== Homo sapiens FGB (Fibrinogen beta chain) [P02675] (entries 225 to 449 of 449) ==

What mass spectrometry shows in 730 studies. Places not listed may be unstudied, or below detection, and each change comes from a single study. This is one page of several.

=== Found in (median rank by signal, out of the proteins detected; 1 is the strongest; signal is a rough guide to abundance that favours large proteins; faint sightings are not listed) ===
* breast milk | #170 of 270 (2 studies, 55 to 280)
* bone marrow plasma cells | #690 of 4400 (2 studies, 590 to 800)
* Purkinje cells | #660 of 3400 (1 study)
* skeletal muscle fibers | #530 of 2200 (7 studies, 260 to 2000)
* soleus muscle | #830 of 4700 (2 studies, 390 to 1300)
* ascending colon | #580 of 2300 (1 study)
* parietal cortex | #740 of 3700 (1 study)
* colon goblet cells | #1000 of 6800 (1 study)
* memory T cells | #930 of 5500 (1 study)
* hepatocytes | #750 of 3500 (7 studies, 210 to 1000)
* cerebral cortex | #940 of 5500 (5 studies, 360 to 1100)
* right ventricle myocardium | #650 of 2600 (1 study)
* medulla oblongata | #690 of 2900 (1 study)
* terminal ileum | #520 of 1500 (1 study)
* urine | #400 of 910 (12 studies, middle half 220 to 490)
* CD4+CCR6+ T cells | #950 of 5000 (1 study)
* endometrium | #860 of 4000 (1 study)
* prefrontal cortex | #1000 of 5100 (2 studies, 420 to 1600)
* left ventricle myocardium | #750 of 2700 (2 studies, 610 to 890)
* substantia nigra | #820 of 3200 (4 studies, 540 to 1700)
* epiretinal membrane | #500 of 1200 (1 study)
* inner foreskin | #370 of 580 (1 study)
* duodenum | #600 of 1500 (1 study)
* small airway | #830 of 2600 (1 study)
* white matter | #730 of 2000 (6 studies, 260 to 1100)
* chorionic villus | #420 of 680 (1 study)
* AML blasts | #1200 of 5000 (1 study)
* temporal cortex | #1200 of 4800 (2 studies, 1100 to 1200)
* peripheral blood leukemia cells | #1300 of 5600 (3 studies, 830 to 2000)
* low-density neutrophils | #970 of 3100 (1 study)
* HepaRG cells | #850 of 2200 (1 study)
* cerebellar cortex | #620 of 1100 (2 studies, 430 to 810)
* lens | #580 of 980 (1 study)
* peripheral blood AML blasts | #1400 of 5500 (1 study)
* gastric tumor tissue | #720 of 1500 (1 study)
* peripheral blood leukocytes | #1200 of 4100 (1 study)
* testis | #860 of 2000 (1 study)
* dentate gyrus | #1400 of 4900 (1 study)
* exocrine pancreas | #1700 of 6700 (1 study)
* sensorimotor cortex | #1200 of 3200 (1 study)
* middle temporal gyrus | #1300 of 3200 (1 study)
* lung airway cells | #920 of 1500 (1 study)
* frontal lobe | #1400 of 3000 (1 study)
* monocytes | #1800 of 3900 (1 study)
* mobilized peripheral blood CD34+ cells | #2600 of 8300 (1 study)
* neutrophils | #1800 of 2900 (1 study)
* chronic lymphocytic leukemia cells | #2400 of 4000 (2 studies, 1800 to 2900)
* mesenchymal stem cells | #4200 of 7500 (1 study)
* pancreatic islets | #4400 of 6900 (1 study)

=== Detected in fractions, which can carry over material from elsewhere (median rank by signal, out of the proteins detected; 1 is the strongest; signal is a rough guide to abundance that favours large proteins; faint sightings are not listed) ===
* brain tumor, extracellular matrix | #1 of 340 (1 study)
* blood plasma, bead-enriched proteins | #1 of 240 (1 study)
* atherosclerotic plaque, culture medium | #2 of 470 (1 study)
* leukocyte- and platelet-rich fibrin, culture medium | #3 of 900 (1 study)
* ascites, extracellular vesicles | #6 of 1600 (2 studies, 2 to 9)
* blood plasma, extracellular vesicles | #4 of 730 (17 studies, middle half 3 to 13)
* blood serum, peptide fraction | #2 of 140 (1 study)
* platelets, secretome | #9 of 1900 (1 study)
* breast adipose tissue, extracellular vesicles | #11 of 2300 (1 study)
* wound fluid, peptide fraction (<30 kDa filtrate) | #7 of 840 (1 study)
* cerebrospinal fluid, extracellular vesicles | #12 of 1300 (1 study)
* blood plasma, extracellular vesicles (Homo sapiens with Leishmania infantum) | #7 of 300 (1 study)
* wound fluid, peptides below 30 kDa | #5 of 110 (1 study)
* placenta, extracellular matrix | #16 of 1100 (1 study)
* brain microvessels, microvessels | #21 of 1600 (1 study)
* kidney machine perfusate, depleted of abundant proteins | #13 of 600 (1 study)
* hemodialysis filter membrane eluate, eluate | #18 of 1000 (1 study)
* lung scaffold, decellularized extracellular matrix | #13 of 480 (1 study)
* palmar fascia, decellularized extracellular matrix | #13 of 430 (1 study)
* left ventricle, extracellular matrix | #9 of 190 (1 study)
* blood plasma, extracellular vesicles (Homo sapiens with Mycobacterium tuberculosis) | #8 of 140 (1 study)
* breast, extracellular matrix | #16 of 540 (1 study)
* ascites, soluble fraction | #14 of 380 (1 study)
* pericardial fluid, depleted of abundant proteins | #14 of 380 (1 study)
* bronchoalveolar lavage fluid, depleted of abundant proteins | #30 of 1700 (1 study)
* cerebral cortex, microvessels | #64 of 6100 (1 study)
* skin, cellular extract | #37 of 1500 (1 study)
* lung, insoluble fraction | #36 of 1400 (1 study)
* cerebellum, extracellular matrix | #21 of 390 (1 study)
* aortic valve, core matrisome extract | #32 of 740 (1 study)
* saliva, extracellular vesicles | #36 of 900 (2 studies, 15 to 56)
* liver, mitochondria | #27 of 480 (1 study)
* prefrontal cortex, extracellular matrix | #23 of 350 (1 study)
* skin, soluble ECM extract | #34 of 700 (1 study)
* hippocampus, extracellular matrix | #31 of 500 (1 study)
* placenta, culture medium | #31 of 490 (1 study)
* brain, extracellular matrix | #52 of 1200 (1 study)
* appendix, lysosome-enriched fraction | #69 of 2100 (1 study)
* salivary pellicle, 3-min pellicle | #29 of 350 (1 study)
* carotid atherosclerotic plaque, extracellular vesicles | #50 of 980 (2 studies, 43 to 58)
* parietal cortex, extracellular matrix | #40 of 590 (1 study)
* blood plasma, depleted of abundant proteins | #40 of 540 (34 studies, middle half 24 to 96)
* bone marrow, extracellular vesicles | #55 of 950 (1 study)
* cingulate gyrus, sarkosyl-insoluble fraction | #60 of 1100 (1 study)
* blood plasma, perchloric acid-soluble fraction | #47 of 660 (1 study)
* blood, depleted of abundant proteins | #49 of 710 (1 study)
* amniotic fluid, extracellular vesicles | #110 of 3400 (3 studies, 96 to 540)
* ascites, depleted of abundant proteins | #38 of 420 (1 study)
* dermis, salt-extractable matrix | #48 of 640 (1 study)
* lung, soluble fraction | #93 of 2300 (1 study)
* cerebrospinal fluid, bead-enriched fraction | #58 of 880 (1 study)
* gastric mucus, mucus | #64 of 970 (1 study)
* lung, extracellular matrix | #39 of 320 (1 study)
* blood plasma, extracellular vesicles (Mus musculus with Homo sapiens with Plasmodium vivax) | #35 of 250 (1 study)
* omentum, extracellular matrix | #62 of 730 (1 study)
* endometrial tumor, extracellular vesicles | #75 of 900 (1 study)
* platelet releasate, secreted proteins | #34 of 170 (1 study)
* synovial fluid, depleted of abundant proteins | #52 of 350 (1 study)
* frontal cortex, sarkosyl-insoluble fraction | #130 of 2100 (1 study)
* spinal cord, insoluble fraction | #77 of 690 (1 study)
* Brodmann area 39 cortex, sarkosyl-insoluble fraction | #100 of 1200 (1 study)
* liver, low-speed pellet | #190 of 3600 (1 study)
* stomach, ultrafiltrate below 10 kDa | #140 of 1700 (1 study)
* aorta, whole extract | #120 of 1200 (1 study)
* aorta, heparin cation exchange peak | #150 of 1900 (1 study)
* cerebrospinal fluid, depleted of abundant proteins | #130 of 1500 (2 studies, 99 to 170)
* aorta, anion exchange late peak | #120 of 1200 (1 study)
* glomerulus, extracellular matrix-enriched fraction | #120 of 1100 (1 study)
* cerebral cortex, sarkosyl-insoluble fraction | #160 of 1800 (1 study)
* urine, extracellular vesicles | #100 of 790 (5 studies, 19 to 300)
* platelets, extracellular vesicles | #92 of 570 (2 studies, 17 to 170)
* blood plasma, HDL | #54 of 200 (1 study)
* angular gyrus, sarkosyl-insoluble fraction | #340 of 7500 (1 study)
* ovary, extracellular matrix-enriched fraction | #64 of 220 (1 study)
* aortic valve, extracellular vesicles | #130 of 900 (1 study)
* lung, extracellular vesicles | #190 of 1800 (1 study)
* subventricular zone, extracellular matrix | #120 of 700 (1 study)
* cerebral cortex, insoluble fraction | #160 of 1200 (1 study)
* liver, microsomes | #300 of 3800 (1 study)
* blood serum, depleted of abundant proteins | #100 of 440 (7 studies, 9 to 320)
* salivary pellicle, pellicle | #110 of 430 (1 study)
* liver, RIPA-insoluble fraction | #210 of 1600 (1 study)
* frontal cortex, aggregate-depleted supernatant | #220 of 1500 (1 study)
* aqueous humor, depleted of abundant proteins | #140 of 530 (1 study)
* brain, sarkosyl-insoluble fraction | #320 of 2500 (1 study)
* amniotic fluid, depleted of abundant proteins (Homo sapiens with Human cytomegalovirus) | #200 of 960 (1 study)
* plasma cells, cell surface | #410 of 3500 (1 study)
* frontal cortex, high-speed pellet | #230 of 1100 (1 study)
* white matter, extracellular vesicles | #410 of 3500 (1 study)
* metastatic melanoma tissue, extracellular vesicles | #560 of 6000 (1 study)
* aorta, anion exchange early peak | #250 of 1200 (1 study)
* skin, amyloid fibril extract | #320 of 1900 (1 study)
* hippocampus, RIPA buffer extract | #560 of 4200 (1 study)
* skeletal muscle, mitochondria-enriched fraction | #310 of 1100 (1 study)
* kidney tubulointerstitium, extracellular matrix-enriched fraction | #370 of 1500 (1 study)
* liver, RIPA-soluble fraction | #450 of 2200 (1 study)
* angular gyrus, Sarkosyl-soluble fraction | #790 of 4000 (1 study)
* retina, lysis buffer extract | #840 of 4400 (1 study)
* cerebral cortex, synaptoneurosomes | #950 of 5400 (1 study)
* spinal cord, synaptoneurosomes | #1000 of 5500 (1 study)

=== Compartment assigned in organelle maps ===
* nucleus (UniProt gives secreted) | NCI-H2009 cells

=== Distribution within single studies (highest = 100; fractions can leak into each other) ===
* hepatocytes 100, Kupffer cells 19
* white adipose tissue 100, stromal vascular fraction 2, adipocytes 1
* fractions of blood plasma: extracellular vesicles 100, whole 54, depleted of abundant proteins 1
* gastric tumor stroma 100, gastric tumor tissue immune cells 43, gastric tumor tissue 22
* fractions of aorta: whole extract 100, anion exchange late peak 68, anion exchange early peak 23

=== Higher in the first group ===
* Crohn's disease affected area vs control, in ascending colon biopsies from pediatric patients: 4.7× (n=32)
* ulcerative colitis affected area vs control, in ascending colon biopsies from pediatric patients: 3.2× (n=30)
* ulcerative colitis affected area vs non-affected area, in ascending colon biopsies from pediatric patients: 2.5× (n=9)
* COVID-19 pneumonia vs healthy donors, in Top14 abundant-protein-depleted blood plasma from adult humans: 19× (n=10)
* MIS-C acute stage vs febrile viral infection, in blood plasma of children: 1.7× (n=16)
* 1 month after liposomal amphotericin B treatment vs active disease before treatment, in plasma-derived extracellular vesicles from patients with visceral leishmaniasis: 2.2× (n=3, technical repeats)
* preterm vs term birth, on day 1 of life, in circulating extracellular vesicles from blood plasma of preterm neonates vs circulating extracellular vesicles from blood plasma of term neonates: 1.7× (n=5)
* third trimester vs first trimester, unassisted conception, in blood plasma of women with a live birth after infertility: 1.6× (n=4)
* myasthenia gravis vs healthy controls, in serum of human donors: 32× (n=6)
* delivery vs third trimester of pregnancy, in serum from mothers in a mother-infant cohort: 2.3× (n=22)
* first postoperative day vs before surgery, in serum of patients undergoing elective major surgery: 2.6× (n=20)
* activated TB vs controls, in serum extracellular vesicles from healthy adult volunteers in a TB risk study: 1.7× (n=16)
* prevalent TB vs controls, in serum extracellular vesicles from healthy adult volunteers in a TB risk study: 1.7× (n=16)
* prevalent tuberculosis vs controls, in extracellular vesicles isolated from human serum: 1.7× (n=16)
* tuberculosis at diagnosis vs controls, in extracellular vesicles isolated from human serum: 1.7× (n=16)
* ARDS vs healthy controls, in serum from human adults: 9.6× (n=5)
* ventilator-associated pneumonia vs healthy controls, in serum from human adults: 7.9× (n=4)
* 0.1% blood spike-in vs no blood, in cerebrospinal fluid from human donors: 2.1× (n=4)
* subarachnoid hemorrhage vs control, in cerebrospinal fluid from human patients: 3.3× (n=4)
* colorectal cancer vs adenoma, in colorectal carcinoma tissue vs colorectal adenoma tissue: 2.1× (n=30)
* eosinophilic esophagitis vs healthy control, in esophageal epithelial biopsies from adults: 1.8× (n=10)
* aneurysm tissue without thrombus vs control aorta, in infrarenal abdominal aorta tissue from human adults: 4.7× (n=5)
* Crohn's disease vs healthy control, in intestinal biopsies (ileum or colon) from newly diagnosed, treatment-naive patients and healthy controls: 2.4× (n=67)
* pancreatic ductal adenocarcinoma vs normal, in formalin-fixed paraffin-embedded pancreas tissue from people: 1.8× (n=9)
* skin incision vs contralateral non-incised skin, in skin biopsies of human volunteers: 2.2× (n=21)
* 2 days after wounding vs 1 day after wounding, in full-thickness skin biopsies from leg wounds of healthy older adults: 2.2× (n=14)
* 7 days after wounding vs 1 day after wounding, in full-thickness skin biopsies from leg wounds of healthy older adults: 2.3× (n=14)
* semantic dementia vs non-demented controls, in laser-microdissected grey matter of temporal cortex from human post-mortem brain: 2× (n=22)
* CKD stage 5 vs healthy controls, in urine of adult people: 84× (n=6)
* CKD stage 5 vs CKD stage 1, in urine of adult people: 170× (n=9)
* recipients 4 weeks after transplantation vs donors before transplantation, in urine of people in living kidney transplantation: 17× (n=23)
* reconditioning with whole blood vs decellularized, in tissue-engineered human veins: 5× (n=15)

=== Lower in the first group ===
* adrenocortical tumour vs normal adrenal tissue, in adrenal gland tissue from children: 2.9× (n=32)
* MIS-C fully recovered vs MIS-C acute stage, in blood plasma of children: 1.6× (n=8)
* activated platelet-rich plasma vs platelet-poor plasma, in blood plasma fractions of elderly patients after depletion of abundant proteins: 3.8× (n=32)
* 7 days storage vs immediate processing, citrate tube, in large extracellular vesicles isolated from blood plasma of healthy adults: 6.9× (n=3)
* serum vs plasma, in blood serum from human donors vs blood plasma from human donors: 220× (n=72)
* 3 months postpartum vs third trimester of pregnancy, in serum from mothers in a mother-infant cohort: 6.7× (n=22)
* triple-negative breast tumor vs matched adjacent non-tumor tissue, in surgically resected breast tissue from patients with triple-negative breast cancer: 5.1× (n=9)
* ulipristal acetate (12 weeks) vs before treatment, in laser-capture microdissected lobular epithelium and peri-lobular stroma from breast tissue of premenopausal women: 3.2× (n=4)
* primary colorectal carcinoma vs normal adjacent mucosa, in colon tissue of patients with metastatic colorectal cancer: 3.4× (n=4)
* low-dose deoxynivalenol vs DMSO vehicle, in differentiated human HepaRG hepatocyte-like cells: 6.7× (n=4)
* middle-dose deoxynivalenol vs DMSO vehicle, in differentiated human HepaRG hepatocyte-like cells: 14× (n=4)
* serum-free substitute vs fetal bovine serum at seeding, 3 weeks culture, in 3D spheroids of primary human hepatocytes: 1.6× (n=4)
* lung adenocarcinoma vs matched adjacent normal lung, in surgically resected lung tissue from lung adenocarcinoma patients: 2.2× (n=22)
* lung tumor vs normal tumor-adjacent tissue, in lung tissue of non-small cell lung cancer patients: 2.2× (n=25)
* interleukin-6 plus diclofenac vs interleukin-6 alone (6 h), in primary human hepatocytes in culture: 2.1× (n=3)
* interleukin-6 plus acetaminophen vs interleukin-6 alone (6 h), in primary human hepatocytes in culture: 1.9× (n=3)
* abrocitinib 4 weeks vs before treatment, lesional skin, in skin tape strips from adults with moderate-to-severe atopic dermatitis, abrocitinib arm: 3.5× (n=11)
* severe obesity vs non-obese controls, in visceral abdominal adipose tissue of adults: 1.5× (n=16)

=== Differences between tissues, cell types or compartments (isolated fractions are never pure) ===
* primary adipocytes vs stromal vascular fraction, in Homo sapiens: 4.8× lower (n=7)
* anion exchange early peak vs protein extract, in guanidine-HCl extracts of thoracic aortic aneurysm tissue from patients: 4.4× lower (n=3)
* anion exchange late peak vs early peak, in guanidine-HCl extracts of thoracic aortic aneurysm tissue from patients: 3.1× higher (n=3)
* density fraction 4 (endo-lysosomal-enriched EVs) vs fraction 1 (plasma membrane-enriched EVs), in extracellular vesicles isolated by density gradient from postmortem brain tissue of individuals with Alzheimer's disease: 2.5× lower (n=8)
* density fraction 8 vs fraction 1, in extracellular vesicles isolated by density gradient from postmortem brain tissue of individuals with Alzheimer's disease: 2.1× lower (n=5)
* immune-enriched vs tumor-enriched cellular neighborhood, in archival FFPE triple-negative breast cancer tissue, laser-microdissected cellular neighborhoods: 14× higher (n=4)
* isolated cerebral vessels vs bulk cortical tissue, in cortical brain tissue of healthy adult humans: 4.2× higher (n=4)
* extracellular vesicles vs input CSF, in Homo sapiens cerebrospinal fluid: 9.2× higher (n=2, technical repeats)
* dermal interstitial fluid vs blood plasma, in Homo sapiens: 150× lower (n=5)
* tumor cell regions vs cancer-associated fibroblast regions, in Homo sapiens: 4.7× lower (n=3)
* red HAVOC partition vs bulk section, in FFPE IDH-wild-type glioblastoma tissue sections: 2.4× lower (n=3)
* yellow vs red HAVOC partition, in FFPE IDH-wild-type glioblastoma tissue sections: 3.5× higher (n=3)
* liver sinusoidal endothelial cells vs hepatocytes, in Homo sapiens: quantified only in Hepatocytes (n=3)
* islets vs exocrine tissue, non-pregnant, in Homo sapiens: 3× lower (n=6)
* stroma vs tumor epithelium, in Homo sapiens: 9.7× higher (n=15)
* tumor cell compartment vs stroma compartment, primary tumor, in Homo sapiens: 7.3× lower (n=12)
* subacromial bursa vs supraspinatus tendon, in Homo sapiens: 2.9× lower (n=7)
* visceral vs subcutaneous adipose tissue, in Homo sapiens: 1.7× lower (n=32)
* whole adipose tissue vs stromal vascular fraction, in Homo sapiens: 33× higher (n=7)

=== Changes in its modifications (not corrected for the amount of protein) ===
* S67 phosphorylation (P02675): CRP-XL (10 µg/ml, 5 min) vs resting, in washed blood platelets from healthy adult volunteers: 1.4× lower (n=5)